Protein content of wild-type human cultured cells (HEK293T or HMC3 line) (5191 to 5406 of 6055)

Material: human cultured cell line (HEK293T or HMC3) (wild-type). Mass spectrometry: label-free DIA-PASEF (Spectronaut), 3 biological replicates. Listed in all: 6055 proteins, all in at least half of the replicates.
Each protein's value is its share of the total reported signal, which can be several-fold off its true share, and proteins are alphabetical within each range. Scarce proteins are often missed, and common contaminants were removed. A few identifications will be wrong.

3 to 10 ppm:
A8K4T2, cDNA FLJ76281, highly similar to Homo sapiens DnaJ (Hsp40) homolog, subfamily C, member 7 (DNAJC7), mRNA
ABHD6, Monoacylglycerol lipase ABHD6 [Q9BV23]
ACAD8, Isobutyryl-CoA dehydrogenase, mitochondrial [Q9UKU7]
ACADS, Short-chain specific acyl-CoA dehydrogenase, mitochondrial [P16219]
ACBD5, Acyl-CoA-binding domain-containing protein 5 [A0A7I2V2M2]
ACP6, Lysophosphatidic acid phosphatase type 6 [Q9NPH0]
ACSS2, Acetyl-coenzyme A synthetase, cytoplasmic [Q9NR19]
AGPAT3, 1-acyl-sn-glycerol-3-phosphate acyltransferase gamma [Q9NRZ7]
AGPAT4, 1-acyl-sn-glycerol-3-phosphate acyltransferase delta [Q9NRZ5]
AKAP13, A-kinase anchor protein 13 [Q12802]
AKTIP, AKT-interacting protein [Q9H8T0]
ALKBH3, Alpha-ketoglutarate-dependent dioxygenase alkB homolog 3 [Q96Q83]
ANKRD13A, Ankyrin repeat domain-containing protein 13A [Q8IZ07]
ANKRD39, Ankyrin repeat domain-containing protein 39 [Q53RE8]
APOL2, Apolipoprotein L2 [Q9BQE5]
ARHGEF11, Rho guanine nucleotide exchange factor 11 [O15085]
ARL15, ADP-ribosylation factor-like protein 15 [Q9NXU5]
ATF7, Cyclic AMP-dependent transcription factor ATF-7 [P17544]
ATG13, Autophagy-related protein 13 [O75143]
ATG4A, Cysteine protease ATG4A [Q8WYN0]
B4DF37, cDNA FLJ52671, highly similar to SRR1-like protein
B7Z481, cDNA FLJ54018, highly similar to PDZ and LIM domain protein 5
BAG1, BAG family molecular chaperone regulator 1 [Q99933]
BANP, Protein BANP [Q8N9N5]
BLOC1S5, Biogenesis of lysosome-related organelles complex 1 subunit 5 [Q8TDH9]
BLOC1S6, Biogenesis of lysosome-related organelles complex 1 subunit 6 [Q9UL45]
BPGM, Bisphosphoglycerate mutase [P07738]
BPHL, Serine hydrolase BPHL [Q86WA6]
BRPF3, Bromodomain and PHD finger-containing protein 3 [Q9ULD4]
C19orf47, Uncharacterized protein C19orf47 [Q8N9M1]
C2CD5, C2 domain-containing protein 5 [Q86YS7]
C2orf69, Mitochondrial protein C2orf69 [Q8N8R5]
CASC3, Protein CASC3 [O15234]
CCDC71, Coiled-coil domain-containing protein 71 [Q8IV32]
CDC6, Cell division control protein 6 homolog [Q99741]
CDCA3, Cell division cycle-associated protein 3 [Q99618]
CDCA7L, Cell division cycle-associated 7-like protein [Q96GN5]
CINP, Cyclin-dependent kinase 2-interacting protein [Q9BW66]
CLTCL1, Clathrin heavy chain 2 [P53675]
CNPY4, Protein canopy homolog 4 [Q8N129]
COA5, Cytochrome c oxidase assembly factor 5 [Q86WW8]
COPS9, COP9 signalosome complex subunit 9 [Q8WXC6]
CTAGE5, CTAGE5 protein [Q05BM1]
CTIF, CBP80/20-dependent translation initiation factor [O43310]
DCTN6, Dynactin subunit 6 [O00399]
DDHD1, Phospholipase DDHD1 [Q8NEL9]
DIAPH2, Protein diaphanous homolog 2 [O60879]
DMXL2, DmX-like protein 2 [Q8TDJ6]
DNAJC6, Auxilin [O75061]
DOCK11, Dedicator of cytokinesis protein 11 [Q5JSL3]
DPH3, Diphthamide biosynthesis protein 3 [Q96FX2]
DYRK1A, Dual specificity tyrosine-phosphorylation-regulated kinase 1A [Q13627]
EEF1AKMT1, EEF1A lysine methyltransferase 1 [Q8WVE0]
EIF4EBP2, Eukaryotic translation initiation factor 4E-binding protein 2 [Q13542]
EMC10, ER membrane protein complex subunit 10 [Q5UCC4]
EMC9, ER membrane protein complex subunit 9 [Q9Y3B6]
ENDOG, Endonuclease G, mitochondrial [Q14249]
ENPP4, Bis(5'-adenosyl)-triphosphatase ENPP4 [Q9Y6X5]
EPB41L5, Band 4.1-like protein 5 [Q9HCM4]
ERF, ETS domain-containing transcription factor ERF [P50548]
ERO1B, ERO1-like protein beta [Q86YB8]
ESCO2, N-acetyltransferase ESCO2 [Q56NI9]
FAM241B, Protein FAM241B [Q96D05]
FASTKD1, FAST kinase domain-containing protein 1, mitochondrial [Q53R41]
FBH1, F-box DNA helicase 1 [Q8NFZ0]
FBXO30, F-box only protein 30 [Q8TB52]
FCHO2, F-BAR domain only protein 2 [Q0JRZ9]
FEM1B, Protein fem-1 homolog B [Q9UK73]
FKBP9, Peptidyl-prolyl cis-trans isomerase FKBP9 [O95302]
FOXJ3, Forkhead box protein J3 [Q9UPW0]
FOXP1, Forkhead box P1 [A0A0B4J2F3]
GAB1, GRB2-associated-binding protein 1 [Q13480]
GALE, UDP-glucose 4-epimerase [Q14376]
GDAP2, Ganglioside-induced differentiation-associated protein 2 [Q9NXN4]
GPATCH8, G patch domain-containing protein 8 [Q9UKJ3]
GPBP1, Vasculin [Q86WP2]
GPC6, Glypican-6 [Q9Y625]
GPSM1, G-protein-signaling modulator 1 [Q86YR5]
GRB10, Growth factor receptor-bound protein 10 [Q13322]
HDAC3, Histone deacetylase 3 [O15379]
HERC1, Probable E3 ubiquitin-protein ligase HERC1 [Q15751]
HOMEZ, Homeobox and leucine zipper protein Homez [Q8IX15]
HOXA10, Homeobox protein Hox-A10 [P31260]
IFT172, Intraflagellar transport protein 172 homolog [Q9UG01]
IKBKB, Inhibitor of nuclear factor kappa-B kinase subunit beta [O14920]
INIP, SOSS complex subunit C [Q9NRY2]
INO80, Chromatin-remodeling ATPase INO80 [Q9ULG1]
IREB2, Iron-responsive element-binding protein 2 [P48200]
ISCA1, Iron-sulfur cluster assembly 1 homolog, mitochondrial [Q9BUE6]
ITGAV, Integrin alpha-V [P06756]
ITGB3BP, Integrin beta 3 binding protein (Beta3-endonexin), isoform CRA_a [D3DQ59]
JADE1, Protein Jade-1 [Q6IE81]
KAT6A, Histone acetyltransferase KAT6A [Q92794]
KATNAL1, Katanin p60 ATPase-containing subunit A-like 1 [Q9BW62]
KCTD13, BTB/POZ domain-containing adapter for CUL3-mediated RhoA degradation protein 1 [Q8WZ19]
KIAA1671, Uncharacterized protein KIAA1671 [Q9BY89]
KPTN, KICSTOR complex protein kaptin [Q9Y664]
LARP1B, La ribonucleoprotein 1B [A0A3B3ISF0]
LIN7A, Protein lin-7 homolog A [O14910]
LMO7, LIM domain only protein 7 [Q8WWI1]
LRRC14, Leucine-rich repeat-containing protein 14 [Q15048]
MALT1, Mucosa-associated lymphoid tissue lymphoma translocation protein 1 [Q9UDY8]
MAP9, Microtubule-associated protein 9 [Q49MG5]
MED21, Mediator of RNA polymerase II transcription subunit 21 [Q13503]
MED7, Mediator of RNA polymerase II transcription subunit 7 [O43513]
MKNK1, MAP kinase-interacting serine/threonine-protein kinase 1 [Q9BUB5]
MKRN1, E3 ubiquitin-protein ligase makorin-1 [Q9UHC7]
MLLT1, Protein ENL [Q03111]
MLLT3, Protein AF-9 [P42568]
MRM1, rRNA methyltransferase 1, mitochondrial [Q6IN84]
MRPL34, Large ribosomal subunit protein bL34m [Q9BQ48]
MRPS18C, Small ribosomal subunit protein bS18m [Q9Y3D5]
MTHFSD, Methenyltetrahydrofolate synthase domain-containing protein [Q2M296]
NAA16, N-alpha-acetyltransferase 16, NatA auxiliary subunit [Q6N069]
NAA38, N-alpha-acetyltransferase 38, NatC auxiliary subunit [Q9BRA0]
NARF, Nuclear prelamin A recognition factor [Q9UHQ1]
NCOA1, Nuclear receptor coactivator 1 [Q15788]
NCOA2, Nuclear receptor coactivator 2 [Q15596]
NDUFB8, NADH dehydrogenase [ubiquinone] 1 beta subcomplex subunit 8, mitochondrial [O95169]
NEK1, Serine/threonine-protein kinase Nek1 [Q96PY6]
NEK4, Serine/threonine-protein kinase Nek4 [P51957]
NHSL3, NHS-like protein 3 [Q9P206]
NR2C2, Nuclear receptor subfamily 2 group C member 2 [P49116]
NRM, Nurim [Q8IXM6]
ODR4, Protein odr-4 homolog [Q5SWX8]
OXCT1, Succinyl-CoA:3-ketoacid coenzyme A transferase 1, mitochondrial [P55809]
P3H4, Endoplasmic reticulum protein SC65 [Q92791]
PABIR1, PPP2R1A-PPP2R2A-interacting phosphatase regulator 1 [Q96E09]
PANK3, Pantothenate kinase 3 [Q9H999]
PCDH7, Protocadherin-7 [O60245]
PDSS2, All trans-polyprenyl-diphosphate synthase PDSS2 [Q86YH6]
PDZD11, PDZ domain-containing protein 11 [Q5EBL8]
PEX1, Peroxisomal ATPase PEX1 [O43933]
PEX13, Peroxisomal membrane protein PEX13 [Q92968]
PFKFB3, 6-phosphofructo-2-kinase/fructose-2,6-bisphosphatase 3 [Q16875]
PGS1, CDP-diacylglycerol--glycerol-3-phosphate 3-phosphatidyltransferase, mitochondrial [Q32NB8]
PHKA2, Phosphorylase b kinase regulatory subunit alpha, liver isoform [P46019]
PJA1, E3 ubiquitin-protein ligase Praja-1 [Q8NG27]
PLXNB2, Plexin-B2 [O15031]
PNMA1, Paraneoplastic antigen Ma1 [Q8ND90]
PNPLA6, Patatin-like phospholipase domain-containing protein 6 [Q8IY17]
PPP1R13B, Apoptosis-stimulating of p53 protein 1 [Q96KQ4]
PPP1R21, Protein phosphatase 1 regulatory subunit 21 [Q6ZMI0]
PRKRIP1, PRKR-interacting protein 1 [Q9H875]
PROSER1, Proline and serine-rich protein 1 [Q86XN7]
PRR14L, Protein PRR14L [Q5THK1]
PTAR1, Protein prenyltransferase alpha subunit repeat-containing protein 1 [Q7Z6K3]
PTER, N-acetyltaurine hydrolase [Q96BW5]
PTPRG, Receptor-type tyrosine-protein phosphatase gamma [P23470]
RAB28, Ras-related protein Rab-28 [P51157]
RAI1, Retinoic acid-induced protein 1 [Q7Z5J4]
RALGAPA1, Ral GTPase-activating protein subunit alpha-1 [Q6GYQ0]
RASA1, Ras GTPase-activating protein 1 [P20936]
RASA2, Ras GTPase-activating protein 2 [Q15283]
RASAL2, Ras GTPase-activating protein nGAP [Q9UJF2]
RNF10, E3 ubiquitin-protein ligase RNF10 [Q8N5U6]
RNF13, E3 ubiquitin-protein ligase RNF13 [O43567]
RNPC3, RNA-binding region-containing protein 3 [Q96LT9]
RSPRY1, RING finger and SPRY domain-containing protein 1 [Q96DX4]
RUFY3, Protein RUFY3 [Q7L099]
RYBP, RING1 and YY1-binding protein [Q8N488]
SALL1, Sal-like protein 1 [Q9NSC2]
SDHAF2, Succinate dehydrogenase assembly factor 2, mitochondrial [Q9NX18]
SDR39U1, Epimerase family protein SDR39U1 [Q9NRG7]
SENP7, Sentrin-specific protease 7 [Q9BQF6]
SIRT6, NAD-dependent protein deacylase sirtuin-6 [Q8N6T7]
SKA1, SKA complex subunit 1 [Q96BD8]
SLC19A1, Reduced folate transporter [P41440]
SLC23A2, Solute carrier family 23 member 2 [Q9UGH3]
SLC25A21, Mitochondrial 2-oxodicarboxylate carrier [Q9BQT8]
SLC39A10, Zinc transporter ZIP10 [Q9ULF5]
SLC5A3, Sodium/myo-inositol cotransporter [P53794]
SMAD1, Mothers against decapentaplegic homolog 1 [Q15797]
SMARCAL1, SWI/SNF-related matrix-associated actin-dependent regulator of chromatin subfamily A-like protein 1 [Q9NZC9]
SNX8, Sorting nexin-8 [Q9Y5X2]
SOD2, Superoxide dismutase [Mn], mitochondrial [P04179]
SOS1, Son of sevenless homolog 1 [Q07889]
SUN2, SUN domain-containing protein 2 [Q9UH99]
SUV39H1, Histone-lysine N-methyltransferase SUV39H1 [O43463]
TAF1L, Transcription initiation factor TFIID subunit 1-like [Q8IZX4]
TAF4, Transcription initiation factor TFIID subunit 4 [O00268]
TAF7, Transcription initiation factor TFIID subunit 7 [Q15545]
TAOK2, Serine/threonine-protein kinase TAO2 [Q9UL54]
TCEAL1, Transcription elongation factor A protein-like 1 [Q15170]
TERF1, Telomeric repeat-binding factor 1 [P54274]
TMEM237, Transmembrane protein 237 [Q96Q45]
TNRC6A, Trinucleotide repeat-containing gene 6A protein [Q8NDV7]
TOP3B, DNA topoisomerase 3-beta-1 [O95985]
TPBG, Trophoblast glycoprotein [Q13641]
TRIM32, E3 ubiquitin-protein ligase TRIM32 [Q13049]
TRUB2, Pseudouridylate synthase TRUB2, mitochondrial [O95900]
TTC12, Tetratricopeptide repeat protein 12 [Q9H892]
TTC13, Tetratricopeptide repeat protein 13 [Q8NBP0]
TYSND1, Peroxisomal leader peptide-processing protease [Q2T9J0]
ULK3, Serine/threonine-protein kinase ULK3 [Q6PHR2]
UNC119, Protein unc-119 homolog A [Q13432]
VARS2, valine--tRNA ligase [A0A0G2JL52]
VPS26C, Vacuolar protein sorting-associated protein 26C [O14972]
VTI1A, Vesicle transport through interaction with t-SNAREs homolog 1A [Q96AJ9]
WDFY3, WD repeat and FYVE domain-containing protein 3 [Q8IZQ1]
WDR13, WD repeat-containing protein 13 [Q9H1Z4]
WDR47, WD repeat-containing protein 47 [O94967]
WDR7, WD repeat-containing protein 7 [Q9Y4E6]
WDSUB1, WD repeat, SAM and U-box domain-containing protein 1 [Q8N9V3]
WWP2, NEDD4-like E3 ubiquitin-protein ligase WWP2 [O00308]
YAE1, Protein YAE1 homolog [Q9NRH1]
YIF1B, Protein YIF1B [Q5BJH7]
ZBTB11, Zinc finger and BTB domain-containing protein 11 [O95625]
ZBTB8OS, Protein archease [Q8IWT0]
ZC3H7A, Zinc finger CCCH domain-containing protein 7A [Q8IWR0]
ZDHHC5, Palmitoyltransferase ZDHHC5 [Q9C0B5]
ZFHX4, Zinc finger homeobox protein 4 [Q86UP3]
ZFYVE1, Zinc finger FYVE domain-containing protein 1 [Q9HBF4]
ZMYM1, Zinc finger MYM-type protein 1 [Q5SVZ6]
ZNF330, Zinc finger protein 330 [Q9Y3S2]
ZNHIT3, Zinc finger HIT domain-containing protein 3 [Q15649]